== Tek (Angiopoietin-1 receptor), Mus musculus [Q02858] ==

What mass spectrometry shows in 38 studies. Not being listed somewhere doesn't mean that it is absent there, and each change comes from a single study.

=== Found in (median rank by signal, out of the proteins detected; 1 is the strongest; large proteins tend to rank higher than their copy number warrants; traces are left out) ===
- kidney glomerulus	#720 of 8800 (1 study)
- glomerular endothelial cells	#550 of 4000 (1 study)
- liver sinusoidal endothelial cells	#1400 of 6500 (1 study)
- liver endothelial cells	#1200 of 4100 (1 study)
- glomeruli	#1900 of 9700 (1 study)
- cerebral microvessels	#1100 of 2300 (1 study)
- glomerulus	#2000 of 6200 (4 studies, 1700 to 3900)
- brain endothelial cells	#1800 of 4900 (4 studies, 1400 to 3000)
- forebrain	#2700 of 7600 (1 study)
- lung	#2700 of 6300 (15 studies, middle half 2100 to 3300)
- blood myeloid cells	#3100 of 6000 (1 study)
- subcutaneous adipose tissue	#3900 of 8700 (1 study)
- visceral adipose tissue	#4100 of 8700 (1 study)
- brown adipose tissue	#3600 of 6100 (3 studies, 3000 to 3900)
- brain	#3900 of 5800 (1 study)
- kidney	#5700 of 11000 (1 study)
- liver	#6900 of 11000 (1 study)

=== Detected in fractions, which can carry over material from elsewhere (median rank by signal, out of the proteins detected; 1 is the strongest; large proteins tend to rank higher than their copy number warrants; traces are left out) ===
- bone marrow, cytoplasm	#400 of 8000 (1 study)
- dermal microvascular endothelial cells, extracellular vesicles	#350 of 3300 (1 study)
- brain endothelial cells, extracellular vesicles	#720 of 4900 (1 study)
- brain microvessels, microvascular fragments	#2500 of 9100 (1 study)
- bone marrow, membranes	#2700 of 8900 (1 study)

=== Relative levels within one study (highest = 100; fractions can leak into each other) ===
- glomerular endothelial cells 100, podocytes 2, mesangial cells 2
- lung 100, heart 30, subcutaneous white adipose tissue 25, kidney 25, down to bone marrow 14

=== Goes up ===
- Compound 27 Elovl1 inhibitor (5 days) vs vehicle [cytoplasmic fraction of bone marrow cells from INR leukemic mice co-cultured with bone marrow endothelial cells]: 1.8-fold (n=3)
- Compound 27 Elovl1 inhibitor (7 days) vs vehicle [membrane fraction of bone marrow cells from INR leukemic mice co-cultured with bone marrow endothelial cells]: 1.8-fold (n=3)
- DSS colitis day 80 vs healthy [decellularized extracellular matrix of colon from mice]: 17-fold (n=5)

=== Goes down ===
- bleomycin-induced fibrosis at day 28 vs healthy day 0 [lung tissue of mice]: 1.6-fold (n=4)
- bleomycin vs saline, in Vcan heterozygous mice [lung tissue of mice]: 1.7-fold (n=3)

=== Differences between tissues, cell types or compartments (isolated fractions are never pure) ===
- mesangial cells vs endothelial cells [Mus musculus]: 44-fold lower (n=5)
- podocytes vs endothelial cells [Mus musculus]: 40-fold lower (n=5)